# Neurospora crassa Translation machinery-associated protein 22 (tma-22)

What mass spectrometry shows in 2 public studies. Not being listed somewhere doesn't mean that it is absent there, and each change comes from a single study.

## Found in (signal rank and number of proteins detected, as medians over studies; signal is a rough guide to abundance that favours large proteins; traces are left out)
- cultured cells; rank 1600 of 3600 (1 study)
- conidia; rank 1900 of 3600 (1 study)
- mycelium; rank 2100 of 3600 (1 study)